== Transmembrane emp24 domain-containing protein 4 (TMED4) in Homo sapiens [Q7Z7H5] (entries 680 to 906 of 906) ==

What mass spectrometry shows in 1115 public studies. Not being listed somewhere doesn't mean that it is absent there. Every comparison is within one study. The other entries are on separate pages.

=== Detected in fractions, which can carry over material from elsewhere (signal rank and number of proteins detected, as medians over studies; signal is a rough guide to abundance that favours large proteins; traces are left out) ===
rhabdomyosarcoma cells, membranes: #270 of 4500 (1 study)
SH-SY5Y cells, plasma membrane: #280 of 4600 (1 study)
SK-N-BE(2)-C cells, plasma membrane: #300 of 4900 (1 study)
ARPE-19 cells, early endosomes: #220 of 2600 (1 study)
ARPE-19 cells, late endosomes: #220 of 2400 (1 study)
colorectal cancer organoids, culture medium: #280 of 3700 (1 study)
NB-EBC1 cells, plasma membrane: #350 of 5000 (1 study)
neuroblastoma xenograft, plasma membrane: #360 of 4300 (1 study)
NLF cells, plasma membrane: #370 of 4300 (1 study)
U2OS cells, mitochondrial membranes: #360 of 3600 (1 study)
HEK293T cells, REEP5-positive ER membrane vesicles: #370 of 3700 (1 study)
K562 cells, lysosomes: #420 of 3700 (1 study)
NBL-S cells, plasma membrane: #490 of 4800 (1 study)
SH-SY5Y cells, cell surface: #340 of 2300 (1 study)
SH-SY5Y cells, extracellular neuromelanin-like granules: #310 of 1900 (1 study)
myeloma cell lines, cell surface: #220 of 850 (1 study)
adipocytes, extracellular vesicles: #230 of 920 (1 study)
P493-6 cells, membranes: #400 of 2700 (1 study)
Kelly cells, plasma membrane: #450 of 3400 (1 study)
NGP cells, plasma membrane: #610 of 5500 (1 study)
myoblasts, membranes: #460 of 3000 (1 study)
U2OS cells, mitochondria-enriched membranes: #520 of 3900 (1 study)
MRC-5 cells, membranes: #440 of 2800 (1 study)
K562 cells, mitochondria insoluble fraction: #460 of 2700 (1 study)
retina, RIPA buffer extract: #620 of 4600 (1 study)
glioblastoma cells, mitochondria-associated membranes: #800 of 7500 (1 study)
HEK293F cells, microsomes: #550 of 3500 (1 study)
Caco-2 cells, membranes: #490 of 2600 (1 study)
HEK293T cells, SEC61b-positive ER membrane vesicles: #400 of 1700 (1 study)
RPMI 8226 cells, cell surface: #540 of 2900 (2 studies, 520 to 570)
engineered vascular tissue, soluble extract: #920 of 8100 (1 study)
IMR-90 cells, soluble fraction: #860 of 7100 (1 study)
HEK293 cells, mitochondria: #600 of 3400 (5 studies, 380 to 840)
kidney tubulointerstitium, cellular fraction: #460 of 2000 (1 study)
K562 cells, mitochondria: #630 of 3100 (1 study)
AMO-1 cells, cell surface: #660 of 3400 (1 study)
MCF7 cells, membrane and organelle fraction: #500 of 1800 (1 study)
L363 cells, cell surface: #650 of 3000 (1 study)
SK-BR-3 cells, membranes: #600 of 2500 (1 study)
T47D cells, mitochondria: #560 of 2100 (1 study)
HEK293 cells, exported nanoparticle-condensate complexes: #650 of 2500 (1 study)
liver, microsomes: #800 of 3800 (1 study)
glomerulus, cellular fraction: #620 of 2300 (1 study)
retinal pigment epithelium, mitochondria-enriched fraction: #830 of 4100 (1 study)
NCI-H358 cells in decellularized lung scaffold, extracellular matrix extract (Homo sapiens with Rattus norvegicus): #710 of 3000 (1 study)
A549 cells, late endosomes (Homo sapiens with Influenza A virus): #1100 of 7200 (1 study)
NCCIT cells, membranes: #770 of 3400 (1 study)
PNT2 cells, membranes: #730 of 3000 (1 study)
HCT116 cells, membranes: #840 of 3800 (1 study)
induced pluripotent stem cells, mitochondria-enriched membranes: #800 of 3300 (1 study)
HEK293T cells, mitochondria: #750 of 2900 (1 study)
16HBE14o- cells, microvesicles: #860 of 3800 (1 study)
angular gyrus, sarkosyl-insoluble fraction: #890 of 4000 (1 study)
HEK293 cells, soluble fraction: #920 of 4200 (1 study)
plasma cells, cell surface: #840 of 3500 (1 study)
HEK293T cells, microsomes: #1100 of 6400 (1 study)
NCI-H358 tumoroids, extracellular matrix extract: #750 of 2500 (1 study)
MM.1S cells, cell surface: #820 of 2900 (1 study)
IMR-90 cells, insoluble fraction: #1300 of 7300 (1 study)
LNCaP cells, extracellular vesicles: #1000 of 3800 (1 study)
PC-3 cells, extracellular vesicles: #1000 of 3600 (1 study)
LAPC-4 cells, extracellular vesicles: #1300 of 5600 (1 study)
fibroblasts, organelles: #1500 of 6700 (1 study)
fibroblasts, organelles (Homo sapiens with Murine respirovirus): #1600 of 6700 (1 study)
cerebral cortex, microvessels: #1700 of 6100 (1 study)

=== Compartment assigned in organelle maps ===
endoplasmic reticulum: MRC-5 cells, fibroblasts, THP-1 cells
Golgi apparatus, including endosome and lysosome (UniProt gives endoplasmic reticulum): HCC827 cells, MCF7 cells, NCI-H322 cells

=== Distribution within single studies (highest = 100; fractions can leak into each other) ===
biliary tract cancer cell lines 100, prostate cancer cell lines 66, autonomic ganglia cancer cell lines 64, pancreas cancer cell lines 60, down to pleura cancer cell lines 31
HCC1419 cells 100, T47D cells 93, MCF7 cells 72, BT-20 cells 69, down to HCC38 cells 51
SUM185PE cells 100, HCC2157 cells 82, MDA-MB-231 cells 64, MDA-MB-453 cells 62, down to HCC1599 cells 43
foreskin fibroblasts 100, embryoid bodies 78, induced pluripotent stem cells 57
TOM-1 cells cell surface 100, SUP-B15 cells cell surface 82, BV-173 cells cell surface 46, EBV B lymphoblastoid cells cell surface 40, down to RS4;11 cells cell surface 10
ME-1 cells 100, HL-60 cells 96, NB4 cells 96, Kasumi-1 cells 91, down to UT-7 cells 17
SK-MEL-3 cells 100, SK-MEL-1 cells 69, G-361 cells 63, A375 cells 50, down to SH-4 cells 37
TT cells 100, SU.86.86 cells 67, COR-L24 cells 59, KYSE-270 cells 34
fractions of trophectoderm stem cells: nanovesicles 100, whole 70, extracellular vesicles 24
SK-N-AS cells 100, CAL-33 cells 48, Jurkat cells 40, HEK293T cells 35
HuH-6 cells 100, SNU-182 cells 96, PLC/PRF/5 cells 90, HepG2 cells 81, down to HuH-1 cells 32
SK-MEL-2 cells 100, NCI-H2030 cells 89, MCF7 cells 72, BLM cells 66, down to LPS141 cells 26
AsPC-1 cells 100, Panc 10.05 cells 84, SW1990 cells 70, MIA PaCa-2 cells 65, down to PANC-1 cells 32
Huh-6 cells 100, SNU-182 cells 95, PLC/PRF/5 cells 90, HepG2 cells 80, down to PH5CM-LTb1 cells 14
GIN31 cells membranes 100, GIN8 cells membranes 59, astrocytes membranes 37, GIN28 cells membranes 36
CaOV3 cells 100, JHOC-5 cells 42, ES-2 cells 33, A2780 cells 30, down to SK-OV-3 cells 14
T47D cells mitochondria 100, MDA-MB-231 cells mitochondria 23, MCF-12F cells mitochondria 15
fractions of HEK293T cells: REEP5-positive ER membrane vesicles 100, microsomes 27, whole 8
fractions of HEK293T cells: SEC61b-positive ER membrane vesicles 100, microsomes 40, whole 13
fractions of MDA-MB-231 cells: motile vesicles 100, large extracellular vesicles 63, blebbisomes 43, small extracellular vesicles 13

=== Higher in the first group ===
22Rv1 prostate cancer cells vs benign RWPE-1 cells, both in MEM — human 22Rv1 prostate cancer cells vs human RWPE-1 benign prostate epithelial cells — 3.9-fold (n=3)
dBET6-resistant vs parental — human A1847 ovarian cancer cells — 3-fold (n=4)
osteogenic induction for 14 days vs growth medium (day 0), mock control cells — human ASC/TERT1 adipose-derived mesenchymal stem cells carrying an empty vector — 1.5-fold (n=3)
SARS-CoV-2 infection vs mock — primary human brain astrocytes cultured from healthy cortical tissue — 1.6-fold (n=3)
HIV-1 and SARS-CoV-2 co-infection vs mock — primary human brain astrocytes cultured from healthy cortical tissue — 1.8-fold (n=3)
adipogenic differentiation (14 days) vs undifferentiated — human bone marrow-derived mesenchymal stromal cells expanded in culture — 2.2-fold (n=5)
day 25 vs day 0 of differentiation — human cerebral organoids derived from stem cells — 1.8-fold (n=4)
day 43 vs day 0 of differentiation — human cerebral organoids derived from stem cells — 1.7-fold (n=4)
day 70 vs day 0 of differentiation — human cerebral organoids derived from stem cells — 1.6-fold (n=4)
day 120 vs day 0 of differentiation — human cerebral organoids derived from stem cells — 1.4-fold (n=4)
neurons vs neural progenitor cells — cortical neurons differentiated from human induced pluripotent stem cells vs neural progenitor cells differentiated from human induced pluripotent stem cells — 1.9-fold (n=6)
cortical organoids (IDMA medium) vs undifferentiated iPSCs — 10-week cortical organoids differentiated from human induced pluripotent stem cells vs human induced pluripotent stem cells (UCLiOO017-A-1 line) — 2.2-fold (n=3)
STM METTL3 inhibitor vs DMSO — cultured human cells — 1.4-fold (n=4)
30 days of differentiation vs undifferentiated stem cells — human neocortex-derived neuroepithelial stem cell cultures — 2.2-fold (n=3)
60 days of differentiation vs undifferentiated stem cells — human neocortex-derived neuroepithelial stem cell cultures — 3.5-fold (n=3)
90 days of differentiation vs undifferentiated stem cells — human neocortex-derived neuroepithelial stem cell cultures — 2.3-fold (n=3)
120 days of differentiation vs undifferentiated stem cells — human neocortex-derived neuroepithelial stem cell cultures — 2.9-fold (n=2)
rosiglitazone vs solvent control — adipocytes differentiated in culture from stromal vascular fraction cells of human subcutaneous adipose tissue — 1.5-fold (n=7)
embryoid body differentiation vs undifferentiated stem cells — embryoid bodies differentiated from human H9 embryonic stem cells vs human H9 embryonic stem cells — 1.3-fold (n=3)
embryoid body differentiation vs undifferentiated stem cells — embryoid bodies differentiated from human HS980 embryonic stem cells vs human HS980 embryonic stem cells — 1.4-fold (n=3)
Barrett's esophagus vs normal esophagus — esophageal biopsies from humans — 2.2-fold (n=5)
doxycycline-induced EWSR1-FLI1 knockdown vs untreated — human EW-1 Ewing sarcoma cells with doxycycline-inducible EWSR1-FLI1 shRNA — 1.7-fold (n=3)
MRPS27 knockout vs wild type — human HEK293 cells — 1.8-fold (n=4)
SDHA knockout vs control — human HEK293 cells — 1.8-fold (n=3)
day 12 of HC3X differentiation vs day 0 undifferentiated — human induced pluripotent stem cells undergoing hepatogenic differentiation — 4.6-fold (n=4)
day 20 of HC3X differentiation vs day 0 undifferentiated — human induced pluripotent stem cells undergoing hepatogenic differentiation — 4.8-fold (n=4)
vaccinia virus infection (18 h) vs mock — human HFFF-TERT fibroblasts, cell-surface glycoprotein enrichment — 2.1-fold (n=2)
PSTK knockout vs wild type, both treated with BSO — human HT-1080 cells — 1.8-fold (n=5)
PHD2 and GSTP1 double knockout vs control — human HT29 colorectal cancer cells — 1.8-fold (n=3)
MERS-CoV infection (24 h) vs mock — human Huh7 hepatoma cells — 1.4-fold (n=3)
day 7 vs day 0 of differentiation — human imBMEP-A immortalized bone marrow erythroid progenitor cells — 1.6-fold (n=8)
induced hepatocytes vs iPSCs, both control — induced hepatocytes differentiated from human iPSCs in culture vs human induced pluripotent stem cells — 2.8-fold (n=5)
day 4 vs day 0 of neuronal differentiation — H9 human embryonic stem cells differentiating into induced neurons by NGN2 induction — 1.6-fold (n=2)
day 6 vs day 0 of neuronal differentiation — H9 human embryonic stem cells differentiating into induced neurons by NGN2 induction — 1.5-fold (n=2)
day 8 vs day 0 of neuronal differentiation — H9 human embryonic stem cells differentiating into induced neurons by NGN2 induction — 1.7-fold (n=2)
day 10 vs day 0 of neuronal differentiation — H9 human embryonic stem cells differentiating into induced neurons by NGN2 induction — 1.8-fold (n=2); this study has 2 more such comparisons
9 days of differentiation vs undifferentiated iPSCs — human iPSC-derived NGN2-induced glial-free excitatory neurons (igNeurons) differentiated from iPSCs — 1.7-fold (n=3)
day 7 of neuronal induction vs undifferentiated iPSCs — human iPSC-derived cells carrying doxycycline-inducible NGN2, cultured feeder-free — 2.4-fold (n=3)
day 14 of neuronal induction vs undifferentiated iPSCs — human iPSC-derived cells carrying doxycycline-inducible NGN2, cultured feeder-free — 2.6-fold (n=3)
iPSC-derived endothelial cells (day 21) vs undifferentiated iPSCs — human iPSC-derived endothelial cells vs human induced pluripotent stem cells — 2-fold (n=3)
day 17 of differentiation vs day 0 — human induced pluripotent stem cells differentiated into keratinocytes in culture — 2.3-fold (n=5)
day 3 of neuronal differentiation vs undifferentiated iPSCs — human KOLF2.1J iPSCs differentiated into neurons in culture — 2-fold (n=5)
day 7 of neuronal differentiation vs undifferentiated iPSCs — human KOLF2.1J iPSCs differentiated into neurons in culture — 3.2-fold (n=5)
day 10 of neuronal differentiation vs undifferentiated iPSCs — human KOLF2.1J iPSCs differentiated into neurons in culture — 2.2-fold (n=5)
day 14 of neuronal differentiation vs undifferentiated iPSCs — human KOLF2.1J iPSCs differentiated into neurons in culture — 2-fold (n=5)
day 21 of neuronal differentiation vs undifferentiated iPSCs — human KOLF2.1J iPSCs differentiated into neurons in culture — 1.9-fold (n=5)
day 4 of differentiation vs day 0 iPSCs — human Ff-I01 iPSCs differentiated into hepatocyte-like cells in 2D culture — 1.7-fold (n=2)
day 7 of differentiation vs day 0 iPSCs — human Ff-I01 iPSCs differentiated into hepatocyte-like cells in 2D culture — 1.8-fold (n=3)
day 9 of differentiation vs day 0 iPSCs — human Ff-I01 iPSCs differentiated into hepatocyte-like cells in 2D culture — 2.2-fold (n=3)
day 11 of differentiation vs day 0 iPSCs — human Ff-I01 iPSCs differentiated into hepatocyte-like cells in 2D culture — 3-fold (n=3); this study has 3 more such comparisons
PMA vs untreated, in SNORD91A-inactivated cells — human K562 cells with SNORD91A gene inactivated — 1.5-fold (n=4)
ATP6V1E1 knockdown vs non-targeting control — lysosomes isolated by Lyso-IP from human K562 CRISPRi cells (total lysosomal extract) — 1.5-fold (n=3)
differentiation day 3 (72 h) vs proliferating myoblasts (day -1) — immortalized human KM155C25 skeletal muscle satellite cells — 1.4-fold (n=3)
differentiation day 4 (96 h) vs proliferating myoblasts (day -1) — immortalized human KM155C25 skeletal muscle satellite cells — 1.6-fold (n=3)
LNCaP prostate cancer cells vs benign RWPE-1 cells, both in MEM — human LNCaP prostate cancer cells vs human RWPE-1 benign prostate epithelial cells — 2.9-fold (n=3)
compound T (48 h) vs DMSO — human LNCaP cells — 1.6-fold (n=3)
day 15 of differentiation vs day 0, wild type — human LUHMES cells differentiated towards neurons in culture — 1.7-fold (n=3)
CL1-5 cell line vs CL1-0 cell line — membrane proteins from human lung adenocarcinoma cell lines — 2-fold (n=3)
palbociclib (7 days) vs DMSO, in serum-containing medium — human MDA-MB-231 breast cancer cells — 1.5-fold (n=2)
palbociclib (7 days) vs DMSO, serum-free medium for the last 24 h — human MDA-MB-231 breast cancer cells — 1.5-fold (n=3)
doxycycline-induced EWSR1-FLI1 knockdown vs untreated — human MHH-ES-1 Ewing sarcoma cells with doxycycline-inducible EWSR1-FLI1 shRNA — 1.9-fold (n=3)
day 59 duct-like organoids vs day 13 pancreatic progenitors — pancreatic cells differentiated in vitro from human embryonic stem cell line HUES8 — 1.7-fold (n=3)
500 nM brequinar (7 days) vs DMSO — human PaTu-8902 pancreatic cancer cells — 1.4-fold (n=3)
5 uM brequinar (7 days) vs DMSO — human PaTu-8902 pancreatic cancer cells — 1.4-fold (n=3)
5 uM brequinar (24 h) vs DMSO — human PaTu-8988T pancreatic cancer cells — 1.4-fold (n=3)
long-term zinc treatment vs untreated — human PC-3 prostate cancer cells — 1.6-fold (n=3)
PC3 prostate cancer cells vs benign RWPE-1 cells, both in MEM — human PC3 prostate cancer cells vs human RWPE-1 benign prostate epithelial cells — 1.7-fold (n=3)
PDIA1 knockdown vs scrambled control — human prostate cancer cells — 2-fold (n=5)
doxycycline-induced EWSR1-FLI1 knockdown vs untreated — human RD-ES Ewing sarcoma cells with doxycycline-inducible EWSR1-FLI1 shRNA — 1.8-fold (n=3)
day 18 vs day 0 of neuronal induction, 3D culture — human ReNcell neural stem cells differentiated into neurons — 1.5-fold (n=2)
10 µM TBBPA vs DMSO (8 days) — in vitro differentiated human SGBS adipocytes — 1.6-fold (n=4)
retinoic acid in 10% FBS for 6 days vs undifferentiated — human SH-SY5Y neuroblastoma cells — 2.4-fold (n=3)
retinoic acid then retinoic acid plus TPA in 10% FBS for 6 days vs undifferentiated — human SH-SY5Y neuroblastoma cells — 2.3-fold (n=3)
abrocitinib 4 weeks vs before treatment, lesional skin — skin tape strips from adults with moderate-to-severe atopic dermatitis, abrocitinib arm — 1.8-fold (n=11)
FB23-2 (8 µM, 24 h) vs DMSO — patient-derived SU-DIPGXIII diffuse midline glioma cells — 2-fold (n=3)
hypoxia vs normoxia, both at pH 6.4 — human SW1222 colorectal cancer cells — 1.7-fold (n=3)
acidic pH 6.4 vs pH 7.4, both in hypoxia — human SW1222 colorectal cancer cells — 1.6-fold (n=3)
chronic vs acute stimulation at day 8 — in vitro stimulated primary human T cells — 2-fold (n=3)
PMA-differentiated M0 macrophages vs undifferentiated THP-1 monocytes — PMA-differentiated human THP-1 macrophages vs human THP-1 cells — 2.9-fold (n=3)
temozolomide for 10 days vs untreated — human U251 glioblastoma cells under continuous temozolomide treatment — 1.6-fold (n=5)
DON plus prostratin vs untreated — human U937 promonocytic cells — 1.3-fold (n=3)
miR-141 overexpression vs scrambled control — human WPMY-1 prostate stromal cells — quantified only in miR-141 overexpression (n=3)

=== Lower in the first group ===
term vs second trimester gestation — extracellular vesicles isolated from human amniotic fluid — 2-fold (n=6)
24 h after induction vs uninduced, both DMSO vehicle — chromatin fraction of human BLaER1 cells — 1.8-fold (n=3)
invasive carcinoma vs FOXJ1-negative epithelium — laser-microdissected epithelial cells from human fallopian tube lesions and high-grade serous carcinoma — 1.6-fold (n=6)
BRG1 knockout after 8 months vs early time point — human HCT116 colorectal cancer cells — 1.3-fold (n=2)
HNF4A DNA-binding domain deletion vs wild type, at day 9 — hepatic progenitor cells (day 9 of differentiation) derived from human embryonic stem cells — 1.6-fold (n=4)
HNF4A DNA-binding domain deletion vs wild type, at day 16 — immature hepatocytes (day 16 of differentiation) derived from human embryonic stem cells — 1.7-fold (n=4)
miR-940 overexpression vs control pre-miR transfection — human HT-1080 fibrosarcoma cells — 1.9-fold (n=4)
25 µM mitragynine (24 h) vs DMSO vehicle — human HT-29 colorectal adenocarcinoma cells — 1.5-fold (n=5)
50 µM mitragynine (24 h) vs DMSO vehicle — human HT-29 colorectal adenocarcinoma cells — 1.6-fold (n=5)
iPSC 201B7 vs parental dermal fibroblasts — human induced pluripotent stem cells 201B7 vs human dermal fibroblasts HDF1388 in culture — 1.7-fold (n=3)
passage 0 vs day 17 of differentiation — human induced pluripotent stem cells differentiated into keratinocytes in culture — 1.8-fold (n=5)
chronic BRAF-inhibitor resistant vs parental, both DMSO-treated — human K029A melanoma cells — 1.7-fold (n=3)
day 34 vs day 22 of differentiation — kidney organoids differentiated from human induced pluripotent stem cells — 1.7-fold (n=3)
co-culture with neural progenitor cells vs spheroids alone — human MCF-7 breast cancer cells FACS-sorted from 3D spheroids — 1.5-fold (n=4)
CAF-induced MDSC vs immature dendritic cells — monocyte-derived myeloid cells from healthy human blood donors — quantified only in Immature DC (n=3)
pancreatoblastoma vs normal — formalin-fixed paraffin-embedded pancreas tissue from people — 1.5-fold (n=9)
pancreatic ductal adenocarcinoma vs normal — formalin-fixed paraffin-embedded pancreas tissue from people — 2.2-fold (n=9)
signet ring carcinoma cells vs non-cancerous epithelial cells — laser-microdissected cells from formalin-fixed prostate tissue of a patient with signet ring cell carcinoma — 1.9-fold (n=3)
ZNF217 knockout vs wild type — human RC-K8 lymphoma cell clones — 1.8-fold (n=4)
48 h after enzymatic dissociation vs undissociated monolayer — human induced pluripotent stem cell-derived retinal pigment epithelium monolayers — 1.3-fold (n=3)
500 nM decitabine vs untreated — human SKOV3-IP1 ovarian cancer cells — 1.6-fold (n=3)

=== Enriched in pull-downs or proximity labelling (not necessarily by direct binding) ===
x-alk-TA probe with UV vs without UV — neutravidin pull-downs of clicked probe-labeled proteins from human epithelial cancer cells — quantified only in x-alk-TA UV (n=4)
CD47 pull-down vs control vector — anti-HA pull-downs from human glioblastoma cells — 4.5-fold (n=3)
HA lysosome IP vs FLAG control IP, both DMSO-treated — lysosome immunoprecipitates (LysoIP, HA-tagged) from patient-derived glioblastoma stem-like cells vs FLAG-tag control immunoprecipitates from patient-derived glioblastoma stem-like cells — quantified only in HA DMSO (n=4)
GFP-Arx1 pull-down vs untagged control — anti-GFP pull-downs from human HCT116 cells — 12-fold (n=3)
TMEM192-3xHA vs TMEM192-2xFLAG IP, in parental cells — lysosome immunoprecipitations from human 293T cells expressing tagged TMEM192 — 9.6-fold (n=4)
TMEM192-3xHA vs TMEM192-2xFLAG IP, in TECPR2 mutant cells — lysosome immunoprecipitations from human 293T cells expressing tagged TMEM192 — 10-fold (n=4)
GPER1-APEX2 proximity labelling vs APEX2-NES control — streptavidin pull-downs of biotinylated proteins from human HEK293T cells transiently expressing APEX2 fusion proteins — quantified only in GPER1-APEX2 (n=3)
GPER1-APEX2 with estradiol vs APEX2-NES control — streptavidin pull-downs of biotinylated proteins from human HEK293T cells transiently expressing APEX2 fusion proteins — quantified only in GPER1-APEX2 + E2 (n=3)
PLD3-FLAG pull-down vs untagged PLD3 control — anti-FLAG pull-downs from human HEK293T cells co-expressing PLD3 and FICD — 5.9-fold (n=3)
PRICKLE2 miniTurboID vs miniTurboID alone — streptavidin pull-downs of biotinylated proteins from human HEK293 T-REx cells expressing miniTurboID-V5 — 6.4-fold (n=5)
PRICKLE3 miniTurboID vs miniTurboID alone — streptavidin pull-downs of biotinylated proteins from human HEK293 T-REx cells expressing miniTurboID-V5 — 6.2-fold (n=5)
mEGFP-SEC22B pull-down vs mEGFP alone pull-down — GFP-Trap pull-downs from lentivirally transduced human HUVECs — quantified only in SEC22B-GFP (n=3)
Ac4GalNAz-labelled pull-down vs vehicle (DMSO) pull-down — streptavidin pull-downs of newly synthesized extracellular matrix proteins from human NCI-H358 lung carcinoma cells grown in decellularized rat lung scaffolds — 2.3-fold (n=3)
Ac4GalNAz-labelled pull-down vs vehicle (DMSO) pull-down — streptavidin pull-downs of newly synthesized extracellular matrix proteins from human NCI-H358 lung carcinoma cell tumoroids — quantified only in tumoroid Ac4GalNAz (n=4)
673A-Ald probe pull-down vs DMSO no-probe control — streptavidin pull-downs from human cells with doxycycline-induced NRAS Q61R expression after 14 days of senescence induction — quantified only in 673A-Ald probe (n=4)

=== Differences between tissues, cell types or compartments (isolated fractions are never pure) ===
late vs early endosomes, infected without amphotericin B — Homo sapiens A549 cells — 3.9-fold lower (n=3)
adipocyte-fraction EVs vs stromal vascular fraction EVs — Homo sapiens extracellular vesicles — 5.4-fold higher (n=11)
density fraction 4 (endo-lysosomal-enriched EVs) vs fraction 1 (plasma membrane-enriched EVs) — extracellular vesicles isolated by density gradient from postmortem brain tissue of individuals with Alzheimer's disease — 3-fold higher (n=8)
density fraction 7 (mitochondria-enriched EVs) vs fraction 4 (endo-lysosomal-enriched EVs) — extracellular vesicles isolated by density gradient from postmortem brain tissue of individuals with Alzheimer's disease — 1.7-fold higher (n=8)
membrane/organelle fraction vs cytosol, resting cells — Homo sapiens CD4+ T cells — 3.7-fold higher (n=3)
isolated cerebral vessels vs bulk cortical tissue — cortical brain tissue of healthy adult humans — 3.1-fold higher (n=4)
fibroblasts vs iPSCs — Homo sapiens — 1.6-fold higher (n=3)
nuclear vs cytoplasmic fraction, mock-infected — Homo sapiens foreskin fibroblasts — 1.7-fold higher (n=3)
HBMEC/ciB vs hCMEC/D3 plasma membrane — Homo sapiens plasma membrane — 1.6-fold lower (n=3)
nuclear fraction vs cytoplasmic fraction — Homo sapiens HEK293F cells — 2.3-fold higher (n=4)
microsomes vs cell lysate — human HEK293T cells expressing cleavable epitope-tagged REEP5 — 3.1-fold higher (n=3)
microsomes vs cell lysate — human HEK293T cells expressing cleavable epitope-tagged SEC61b — 2.7-fold higher (n=3)
HepG2 cells vs PH5CH hepatocytes — Homo sapiens — 2-fold higher (n=3)
neurites vs somata, wild-type ZNF804A — Homo sapiens iPSC-derived cortical neurons — 2.3-fold lower (n=5)
KURAMOCHI vs CAOV3 cells — Homo sapiens — 6.2-fold lower (n=6)
liver sinusoidal endothelial cells vs hepatocytes — Homo sapiens — 4.4-fold lower (n=3)
MoVes vs small EVs — extracellular vesicles from human MDA-MB-231 breast cancer cells — 8.1-fold higher (n=3)
nucleus vs whole cell input — human neural stem cells — 1.5-fold lower (n=4)
islets vs exocrine tissue, non-pregnant — Homo sapiens — 1.5-fold higher (n=6)
stroma vs tumor epithelium — Homo sapiens — 2.1-fold lower (n=15)
PC3 vs 22RV1 cells, both vehicle controls in full medium — Homo sapiens — 5.4-fold lower (n=2)
extracellular vesicles vs whole cell lysate — Homo sapiens trophectoderm stem cells — 2.7-fold lower (n=6)